## CD630_34560 (5-formyltetrahydrofolate cyclo-ligase), Clostridioides difficile

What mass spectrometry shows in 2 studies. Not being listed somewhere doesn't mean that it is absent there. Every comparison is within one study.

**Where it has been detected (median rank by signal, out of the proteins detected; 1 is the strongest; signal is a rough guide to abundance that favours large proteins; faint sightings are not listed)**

- cultured cells (Clostridioides difficile with Agathobacter rectalis) | no. 330 of 1700 (1 study)
- cultured cells | no. 600 of 1700 (2 studies, 230 to 970)

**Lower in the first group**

- co-culture with Agathobacter rectalis vs mono-culture, in Clostridioides difficile 630 grown anaerobically in mGAM medium: 1.6x (n=4)